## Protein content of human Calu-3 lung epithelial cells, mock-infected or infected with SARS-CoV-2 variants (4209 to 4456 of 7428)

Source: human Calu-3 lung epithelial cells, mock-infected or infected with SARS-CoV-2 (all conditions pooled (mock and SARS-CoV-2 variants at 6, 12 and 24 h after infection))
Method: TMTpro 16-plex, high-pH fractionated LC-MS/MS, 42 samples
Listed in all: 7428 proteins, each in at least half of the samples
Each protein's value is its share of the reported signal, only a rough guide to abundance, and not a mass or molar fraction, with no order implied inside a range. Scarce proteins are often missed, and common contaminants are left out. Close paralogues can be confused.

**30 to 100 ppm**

| Gene name | Protein id | Protein | Matched species |
| --- | --- | --- | --- |
| ACAD8 | Q9UKU7 | Isobutyryl-CoA dehydrogenase, mitochondrial | Homo sapiens |
| ACYP1 | P07311 | Acylphosphatase-1 | Homo sapiens |
| ADGRE5 | P48960 | Adhesion G protein-coupled receptor E5 | Homo sapiens |
| ADGRG6 | Q86SQ4 | Adhesion G-protein coupled receptor G6 | Homo sapiens |
| ADO | Q96SZ5 | 2-aminoethanethiol dioxygenase | Homo sapiens |
| ALG11 | Q2TAA5 | GDP-Man:Man(3)GlcNAc(2)-PP-Dol alpha-1,2-mannosyltransferase | Homo sapiens |
| ANAPC5 | Q9UJX4 | Anaphase-promoting complex subunit 5 | Homo sapiens |
| ARB2A | Q8WUF8 | Cotranscriptional regulator ARB2A | Homo sapiens |
| ARL6IP4 | Q66PJ3 | ADP-ribosylation factor-like protein 6-interacting protein 4 | Homo sapiens |
| ARPIN | Q7Z6K5 | Arpin | Homo sapiens |
| ARSB | P15848 | Arylsulfatase B | Homo sapiens |
| B3GALT5 | Q9Y2C3 | Beta-1,3-galactosyltransferase 5 | Homo sapiens |
| B3GLCT | Q6Y288 | Beta-1,3-glucosyltransferase | Homo sapiens |
| BECN1 | Q14457 | Beclin-1 | Homo sapiens |
| BIRC2 | Q13490 | Baculoviral IAP repeat-containing protein 2 | Homo sapiens |
| BRD9 | Q9H8M2 | Bromodomain-containing protein 9 | Homo sapiens |
| C11orf68 | Q9H3H3 | UPF0696 protein C11orf68 | Homo sapiens |
| C2CD5 | Q86YS7 | C2 domain-containing protein 5 | Homo sapiens |
| CA13 | Q8N1Q1 | Carbonic anhydrase 13 | Homo sapiens |
| CAMKK2 | Q96RR4 | Calcium/calmodulin-dependent protein kinase kinase 2 | Homo sapiens |
| CAMLG | P49069 | Guided entry of tail-anchored proteins factor CAMLG | Homo sapiens |
| CAVIN3 | Q969G5 | Caveolae-associated protein 3 | Homo sapiens |
| CBS | P0DN79 | Cystathionine beta-synthase-like protein | Homo sapiens |
| CCDC12 | Q8WUD4 | Coiled-coil domain-containing protein 12 | Homo sapiens |
| CCNA2 | P20248 | Cyclin-A2 | Homo sapiens |
| CCNT1 | O60563 | Cyclin-T1 | Homo sapiens |
| CDCA8 | Q53HL2 | Borealin | Homo sapiens |
| CENPV | Q7Z7K6 | Centromere protein V | Homo sapiens |
| CEP43 | O95684 | Centrosomal protein 43 | Homo sapiens |
| CERS2 | Q96G23 | Ceramide synthase 2 | Homo sapiens |
| CERS6 | Q6ZMG9 | Ceramide synthase 6 | Homo sapiens |
| CHTF18 | Q8WVB6 | Chromosome transmission fidelity protein 18 homolog | Homo sapiens |
| CLCN3 | P51790 | H(+)/Cl(-) exchange transporter 3 | Homo sapiens |
| CLEC16A | Q2KHT3 | Protein CLEC16A | Homo sapiens |
| CLNS1A | P54105 | Methylosome subunit pICln | Homo sapiens |
| CNOT11 | Q9UKZ1 | CCR4-NOT transcription complex subunit 11 | Homo sapiens |
| CNOT7 | Q9UIV1 | CCR4-NOT transcription complex subunit 7 | Homo sapiens |
| COL7A1 | Q02388 | Collagen alpha-1(VII) chain | Homo sapiens |
| COQ3 | Q9NZJ6 | Ubiquinone biosynthesis O-methyltransferase, mitochondrial | Homo sapiens |
| COQ6 | Q9Y2Z9 | Ubiquinone biosynthesis monooxygenase COQ6, mitochondrial | Homo sapiens |
| CRELD2 | Q6UXH1 | Protein disulfide isomerase CRELD2 | Homo sapiens |
| CRLF3 | Q8IUI8 | Cytokine receptor-like factor 3 | Homo sapiens |
| CXorf38 | Q8TB03 | Uncharacterized protein CXorf38 | Homo sapiens |
| DAB2 | P98082 | Disabled homolog 2 | Homo sapiens |
| DCAF8 | Q5TAQ9 | DDB1- and CUL4-associated factor 8 | Homo sapiens |
| DCTN6 | O00399 | Dynactin subunit 6 | Homo sapiens |
| DDX49 | Q9Y6V7 | Probable ATP-dependent RNA helicase DDX49 | Homo sapiens |
| DHODH | Q02127 | Dihydroorotate dehydrogenase (quinone), mitochondrial | Homo sapiens |
| DHX57 | Q6P158 | Putative ATP-dependent RNA helicase DHX57 | Homo sapiens |
| DLG3 | Q92796 | Disks large homolog 3 | Homo sapiens |
| EEF2K | O00418 | Eukaryotic elongation factor 2 kinase | Homo sapiens |
| ELMO2 | Q96JJ3 | Engulfment and cell motility protein 2 | Homo sapiens |
| ELOVL5 | Q9NYP7 | Very long chain fatty acid elongase 5 | Homo sapiens |
| EMB | Q6PCB8 | Embigin | Homo sapiens |
| ETNK1 | Q9HBU6 | Ethanolamine kinase 1 | Homo sapiens |
| EXOSC3 | Q9NQT5 | Exosome complex component RRP40 | Homo sapiens |
| EXOSC4 | Q9NPD3 | Exosome complex component RRP41 | Homo sapiens |
| FAM111B | Q6SJ93 | Serine protease FAM111B | Homo sapiens |
| FAM177A1 | Q8N128 | Protein FAM177A1 | Homo sapiens |
| FAM210A | Q96ND0 | Protein FAM210A | Homo sapiens |
| FCHSD1 | Q86WN1 | F-BAR and double SH3 domains protein 1 | Homo sapiens |
| FCSK | Q8N0W3 | L-fucose kinase | Homo sapiens |
| FHOD1 | Q9Y613 | FH1/FH2 domain-containing protein 1 | Homo sapiens |
| FIBP | O43427 | Acidic fibroblast growth factor intracellular-binding protein | Homo sapiens |
| FKBP7 | Q9Y680 | Peptidyl-prolyl cis-trans isomerase FKBP7 | Homo sapiens |
| FLYWCH2 | Q96CP2 | FLYWCH family member 2 | Homo sapiens |
| FN3K | Q9H479 | Fructosamine-3-kinase | Homo sapiens |
| FRK | P42685 | Tyrosine-protein kinase FRK | Homo sapiens |
| GALNT14 | Q96FL9 | Polypeptide N-acetylgalactosaminyltransferase 14 | Homo sapiens |
| GCFC2 | P16383 | Intron Large complex component GCFC2 | Homo sapiens |
| GCSH | P23434 | Glycine cleavage system H protein, mitochondrial | Homo sapiens |
| GINS3 | Q9BRX5 | DNA replication complex GINS protein PSF3 | Homo sapiens |
| GLDC | P23378 | Glycine dehydrogenase (decarboxylating), mitochondrial | Homo sapiens |
| GLUD2 | P49448 | Glutamate dehydrogenase 2, mitochondrial | Homo sapiens |
| GNB2 | P62879 | Guanine nucleotide-binding protein G(I)/G(S)/G(T) subunit beta-2 | Homo sapiens |
| GNG5 | P63218 | Guanine nucleotide-binding protein G(I)/G(S)/G(O) subunit gamma-5 | Homo sapiens |
| GOSR1 | O95249 | Golgi SNAP receptor complex member 1 | Homo sapiens |
| GOSR2 | O14653 | Golgi SNAP receptor complex member 2 | Homo sapiens |
| GPALPP1 | Q8IXQ4 | GPALPP motifs-containing protein 1 | Homo sapiens |
| GPX8 | Q8TED1 | Probable glutathione peroxidase 8 | Homo sapiens |
| GRK2 | P25098 | Beta-adrenergic receptor kinase 1 | Homo sapiens |
| GTF2A2 | P52657 | Transcription initiation factor IIA subunit 2 | Homo sapiens |
| GTSF1 | Q8WW33 | Gametocyte-specific factor 1 | Homo sapiens |
| HAUS3 | Q68CZ6 | HAUS augmin-like complex subunit 3 | Homo sapiens |
| HAUS4 | Q9H6D7 | HAUS augmin-like complex subunit 4 | Homo sapiens |
| HDHD2 | Q9H0R4 | Haloacid dehalogenase-like hydrolase domain-containing protein 2 | Homo sapiens |
| HEATR5A | Q86XA9 | HEAT repeat-containing protein 5A | Homo sapiens |
| HECTD3 | Q5T447 | E3 ubiquitin-protein ligase HECTD3 | Homo sapiens |
| HERC1 | Q15751 | Probable E3 ubiquitin-protein ligase HERC1 | Homo sapiens |
| HGH1 | Q9BTY7 | Protein HGH1 homolog | Homo sapiens |
| HPCAL1 | P37235 | Hippocalcin-like protein 1 | Homo sapiens |
| HSCB | Q8IWL3 | Iron-sulfur cluster co-chaperone protein HscB | Homo sapiens |
| HYI | Q5T013 | Putative hydroxypyruvate isomerase | Homo sapiens |
| IAH1 | Q2TAA2 | Isoamyl acetate-hydrolyzing esterase 1 homolog | Homo sapiens |
| IDH3G | P51553 | Isocitrate dehydrogenase [NAD] subunit gamma, mitochondrial | Homo sapiens |
| INAVA | Q3KP66 | Innate immunity activator protein | Homo sapiens |
| INTS7 | Q9NVH2 | Integrator complex subunit 7 | Homo sapiens |
| IRAK1 | P51617 | Interleukin-1 receptor-associated kinase 1 | Homo sapiens |
| IRF9 | Q00978 | Interferon regulatory factor 9 | Homo sapiens |
| KDSR | Q06136 | 3-ketodihydrosphingosine reductase | Homo sapiens |
| KIF1C | O43896 | Kinesin-like protein KIF1C | Homo sapiens |
| KIF5A | Q12840 | Kinesin heavy chain isoform 5A | Homo sapiens |
| KLHL7 | Q8IXQ5 | Kelch-like protein 7 | Homo sapiens |
| LAMTOR1 | Q6IAA8 | Ragulator complex protein LAMTOR1 | Homo sapiens |
| LDLR | P01130 | Low-density lipoprotein receptor | Homo sapiens |
| LYN | P07948 | Tyrosine-protein kinase Lyn | Homo sapiens |
| LYRM4 | Q9HD34 | LYR motif-containing protein 4 | Homo sapiens |
| M | P0DTC5 | Membrane protein | Severe acute respiratory syndrome coronavirus 2 |
| M6PR | P20645 | Cation-dependent mannose-6-phosphate receptor | Homo sapiens |
| MAFK | O60675 | Transcription factor MafK | Homo sapiens |
| MAGI1 | Q96QZ7 | Membrane-associated guanylate kinase, WW and PDZ domain-containing protein 1 | Homo sapiens |
| MAN1A2 | O60476 | Mannosyl-oligosaccharide 1,2-alpha-mannosidase IB | Homo sapiens |
| MAP1LC3B | Q9GZQ8 | Microtubule-associated protein 1 light chain 3 beta | Homo sapiens |
| MAP2K4 | P45985 | Dual specificity mitogen-activated protein kinase kinase 4 | Homo sapiens |
| MAP4K3 | Q8IVH8 | Mitogen-activated protein kinase kinase kinase kinase 3 | Homo sapiens |
| MARK3 | P27448 | MAP/microtubule affinity-regulating kinase 3 | Homo sapiens |
| MAX | P61244 | Protein max | Homo sapiens |
| MCRIP1 | C9JLW8 | Mapk-regulated corepressor-interacting protein 1 | Homo sapiens |
| MIDEAS | Q6PJG2 | Mitotic deacetylase-associated SANT domain protein | Homo sapiens |
| MIF | P14174 | Macrophage migration inhibitory factor | Homo sapiens |
| MINDY3 | Q9H8M7 | Ubiquitin carboxyl-terminal hydrolase MINDY-3 | Homo sapiens |
| MIX23 | Q4VC31 | Protein MIX23 | Homo sapiens |
| MOB2 | Q70IA6 | MOB kinase activator 2 | Homo sapiens |
| MPHOSPH8 | Q99549 | M-phase phosphoprotein 8 | Homo sapiens |
| MRPL55 | Q7Z7F7 | Large ribosomal subunit protein mL55 | Homo sapiens |
| MRPS11 | P82912 | Small ribosomal subunit protein uS11m | Homo sapiens |
| MRPS24 | Q96EL2 | Small ribosomal subunit protein uS3m | Homo sapiens |
| MRPS33 | Q9Y291 | Small ribosomal subunit protein mS33 | Homo sapiens |
| MSRA | Q9UJ68 | Mitochondrial peptide methionine sulfoxide reductase | Homo sapiens |
| MSTO1 | Q9BUK6 | Protein misato homolog 1 | Homo sapiens |
| MT-ND5 | P03915 | NADH-ubiquinone oxidoreductase chain 5 | Homo sapiens |
| MTM1 | Q13496 | Myotubularin | Homo sapiens |
| MTMR6 | Q9Y217 | Phosphatidylinositol-3,5-bisphosphate 3-phosphatase MTMR6 | Homo sapiens |
| MTMR9 | Q96QG7 | Myotubularin-related protein 9 | Homo sapiens |
| NAB1 | Q13506 | NGFI-A-binding protein 1 | Homo sapiens |
| NADSYN1 | Q6IA69 | Glutamine-dependent NAD(+) synthetase | Homo sapiens |
| NAXD | Q8IW45 | ATP-dependent (S)-NAD(P)H-hydrate dehydratase | Homo sapiens |
| NCOA3 | Q9Y6Q9 | Nuclear receptor coactivator 3 | Homo sapiens |
| NDUFB7 | P17568 | NADH dehydrogenase [ubiquinone] 1 beta subcomplex subunit 7 | Homo sapiens |
| NDUFC1 | O43677 | NADH dehydrogenase [ubiquinone] 1 subunit C1, mitochondrial | Homo sapiens |
| NECTIN2 | Q92692 | Nectin-2 | Homo sapiens |
| NECTIN3 | Q9NQS3 | Nectin-3 | Homo sapiens |
| NFATC2IP | Q8NCF5 | NFATC2-interacting protein | Homo sapiens |
| NPM3 | O75607 | Nucleoplasmin-3 | Homo sapiens |
| NSMCE2 | Q96MF7 | E3 SUMO-protein ligase NSE2 | Homo sapiens |
| NTAN1 | Q96AB6 | Protein N-terminal asparagine amidohydrolase | Homo sapiens |
| NUBP2 | Q9Y5Y2 | Cytosolic Fe-S cluster assembly factor NUBP2 | Homo sapiens |
| NUBPL | Q8TB37 | Iron-sulfur cluster transfer protein NUBPL | Homo sapiens |
| NUP43 | Q8NFH3 | Nucleoporin Nup43 | Homo sapiens |
| OSBPL11 | Q9BXB4 | Oxysterol-binding protein-related protein 11 | Homo sapiens |
| OTUD4 | Q01804 | OTU domain-containing protein 4 | Homo sapiens |
| OTUD6B | Q8N6M0 | Deubiquitinase OTUD6B | Homo sapiens |
| OTUD7B | Q6GQQ9 | OTU domain-containing protein 7B | Homo sapiens |
| OXSM | Q9NWU1 | 3-oxoacyl-[acyl-carrier-protein] synthase, mitochondrial | Homo sapiens |
| PANK2 | Q9BZ23 | Pantothenate kinase 2, mitochondrial | Homo sapiens |
| PARG | Q86W56 | Poly(ADP-ribose) glycohydrolase | Homo sapiens |
| PDE4DIP | Q5VU43 | Myomegalin | Homo sapiens |
| PDK3 | Q15120 | [Pyruvate dehydrogenase (acetyl-transferring)] kinase isozyme 3, mitochondrial | Homo sapiens |
| PEX1 | O43933 | Peroxisomal ATPase PEX1 | Homo sapiens |
| PHF8 | Q9UPP1 | Histone lysine demethylase PHF8 | Homo sapiens |
| PHKA1 | P46020 | Phosphorylase b kinase regulatory subunit alpha, skeletal muscle isoform | Homo sapiens |
| PI4K2A | Q9BTU6 | Phosphatidylinositol 4-kinase type 2-alpha | Homo sapiens |
| PIEZO1 | Q92508 | Piezo-type mechanosensitive ion channel component 1 | Homo sapiens |
| PIGO | Q8TEQ8 | GPI ethanolamine phosphate transferase 3, catalytic subunit | Homo sapiens |
| PLBD2 | Q8NHP8 | Putative phospholipase B-like 2 | Homo sapiens |
| PLEKHA1 | Q9HB21 | Pleckstrin homology domain-containing family A member 1 | Homo sapiens |
| PLEKHF2 | Q9H8W4 | Pleckstrin homology domain-containing family F member 2 | Homo sapiens |
| POLE | Q07864 | DNA polymerase epsilon catalytic subunit A | Homo sapiens |
| POLR2G | P62487 | DNA-directed RNA polymerase II subunit RPB7 | Homo sapiens |
| PPIE | Q9UNP9 | Peptidyl-prolyl cis-trans isomerase E | Homo sapiens |
| PPP1R37 | O75864 | Protein phosphatase 1 regulatory subunit 37 | Homo sapiens |
| PPP6R1 | Q9UPN7 | Serine/threonine-protein phosphatase 6 regulatory subunit 1 | Homo sapiens |
| PRAF2 | O60831 | PRA1 family protein 2 | Homo sapiens |
| PRIM1 | P49642 | DNA primase small subunit | Homo sapiens |
| PTGR3 | Q8N4Q0 | Prostaglandin reductase 3 | Homo sapiens |
| PTMS | P20962 | Parathymosin | Homo sapiens |
| PWP1 | Q13610 | Periodic tryptophan protein 1 homolog | Homo sapiens |
| QTRT2 | Q9H974 | Queuine tRNA-ribosyltransferase accessory subunit 2 | Homo sapiens |
| RAB29 | O14966 | Ras-related protein Rab-7L1 | Homo sapiens |
| RALGAPA1 | Q6GYQ0 | Ral GTPase-activating protein subunit alpha-1 | Homo sapiens |
| RBM5 | P52756 | RNA-binding protein 5 | Homo sapiens |
| RBPJ | Q06330 | Recombining binding protein suppressor of hairless | Homo sapiens |
| RDH13 | Q8NBN7 | Retinol dehydrogenase 13 | Homo sapiens |
| REEP3 | Q6NUK4 | Receptor expression-enhancing protein 3 | Homo sapiens |
| REPIN1 | Q9BWE0 | DNA-binding protein REPIN1 | Homo sapiens |
| RFK | Q969G6 | Riboflavin kinase | Homo sapiens |
| RHOT1 | Q8IXI2 | Mitochondrial Rho GTPase 1 | Homo sapiens |
| RIMOC1 | A6NDU8 | RAB7A-interacting MON1-CCZ1 complex subunit 1 | Homo sapiens |
| RIOX1 | Q9H6W3 | Ribosomal oxygenase 1 | Homo sapiens |
| RPA2 | P15927 | Replication protein A 32 kDa subunit | Homo sapiens |
| RPF1 | Q9H9Y2 | Ribosome production factor 1 | Homo sapiens |
| RPP40 | O75818 | Ribonuclease P protein subunit p40 | Homo sapiens |
| RSBN1L | Q6PCB5 | Lysine-specific demethylase RSBN1L | Homo sapiens |
| SBF2 | Q86WG5 | Myotubularin-related protein 13 | Homo sapiens |
| SCD5 | Q86SK9 | Stearoyl-CoA desaturase 5 | Homo sapiens |
| SDCBP | O00560 | Syntenin-1 | Homo sapiens |
| SDF2 | Q99470 | Stromal cell-derived factor 2 | Homo sapiens |
| SETD7 | Q8WTS6 | Histone-lysine N-methyltransferase SETD7 | Homo sapiens |
| SHKBP1 | Q8TBC3 | SH3KBP1-binding protein 1 | Homo sapiens |
| SLC20A2 | Q08357 | Sodium-dependent phosphate transporter 2 | Homo sapiens |
| SLC25A4 | P12235 | ADP/ATP translocase 1 | Homo sapiens |
| SLC29A1 | Q99808 | Equilibrative nucleoside transporter 1 | Homo sapiens |
| SLC38A10 | Q9HBR0 | Solute carrier family 38 member 10 | Homo sapiens |
| SLC39A10 | Q9ULF5 | Zinc transporter ZIP10 | Homo sapiens |
| SMAD5 | Q99717 | Mothers against decapentaplegic homolog 5 | Homo sapiens |
| SMG7 | Q92540 | Nonsense-mediated mRNA decay factor SMG7 | Homo sapiens |
| SNX7 | Q9UNH6 | Sorting nexin-7 | Homo sapiens |
| SPRYD7 | Q5W111 | SPRY domain-containing protein 7 | Homo sapiens |
| STX16 | O14662 | Syntaxin-16 | Homo sapiens |
| TACO1 | Q9BSH4 | Translational activator of cytochrome c oxidase 1 | Homo sapiens |
| TAF10 | Q12962 | Transcription initiation factor TFIID subunit 10 | Homo sapiens |
| TAPT1 | Q6NXT6 | Transmembrane anterior posterior transformation protein 1 homolog | Homo sapiens |
| TAX1BP3 | O14907 | Tax1-binding protein 3 | Homo sapiens |
| TBC1D2 | Q9BYX2 | TBC1 domain family member 2A | Homo sapiens |
| TECPR2 | O15040 | Tectonin beta-propeller repeat-containing protein 2 | Homo sapiens |
| TEFM | Q96QE5 | Transcription elongation factor, mitochondrial | Homo sapiens |
| TIMP2 | P16035 | Metalloproteinase inhibitor 2 | Homo sapiens |
| TMCO1 | Q9UM00 | Calcium load-activated calcium channel | Homo sapiens |
| TMEM63B | Q5T3F8 | Mechanosensitive cation channel TMEM63B | Homo sapiens |
| TMEM97 | Q5BJF2 | Sigma intracellular receptor 2 | Homo sapiens |
| TMLHE | Q9NVH6 | Trimethyllysine dioxygenase, mitochondrial | Homo sapiens |
| TOM1L2 | Q6ZVM7 | TOM1-like protein 2 | Homo sapiens |
| TONSL | Q96HA7 | Tonsoku-like protein | Homo sapiens |
| TPBG | Q13641 | Trophoblast glycoprotein | Homo sapiens |
| TPRKB | Q9Y3C4 | EKC/KEOPS complex subunit TPRKB | Homo sapiens |
| TRIM24 | O15164 | Transcription intermediary factor 1-alpha | Homo sapiens |
| TRMU | O75648 | Mitochondrial tRNA-specific 2-thiouridylase 1 | Homo sapiens |
| TSEN34 | Q9BSV6 | tRNA-splicing endonuclease subunit Sen34 | Homo sapiens |
| TTC13 | Q8NBP0 | Tetratricopeptide repeat protein 13 | Homo sapiens |
| TTI2 | Q6NXR4 | TELO2-interacting protein 2 | Homo sapiens |
| TYW5 | A2RUC4 | tRNA wybutosine-synthesizing protein 5 | Homo sapiens |
| UBE2E1 | P51965 | Ubiquitin-conjugating enzyme E2 E1 | Homo sapiens |
| UBE2G2 | P60604 | Ubiquitin-conjugating enzyme E2 G2 | Homo sapiens |
| UBE2V2 | Q15819 | Ubiquitin-conjugating enzyme E2 variant 2 | Homo sapiens |
| UBR1 | Q8IWV7 | E3 ubiquitin-protein ligase UBR1 | Homo sapiens |
| UCK2 | Q9BZX2 | Uridine-cytidine kinase 2 | Homo sapiens |
| UGT2B15 | P54855 | UDP-glucuronosyltransferase 2B15 | Homo sapiens |
| USF2 | Q15853 | Upstream stimulatory factor 2 | Homo sapiens |
| VANGL1 | Q8TAA9 | Vang-like protein 1 | Homo sapiens |
| VCAN | P13611 | Versican core protein | Homo sapiens |
| VPS41 | P49754 | Vacuolar protein sorting-associated protein 41 homolog | Homo sapiens |
| WBP4 | O75554 | WW domain-binding protein 4 | Homo sapiens |
| WDR73 | Q6P4I2 | Integrator complex assembly factor WDR73 | Homo sapiens |
| XPO6 | Q96QU8 | Exportin-6 | Homo sapiens |
| YIF1A | O95070 | Protein YIF1A | Homo sapiens |
| ZBTB7B | O15156 | Zinc finger and BTB domain-containing protein 7B | Homo sapiens |
| ZMYM3 | Q14202 | Zinc finger MYM-type protein 3 | Homo sapiens |
| ZNF800 | Q2TB10 | Zinc finger protein 800 | Homo sapiens |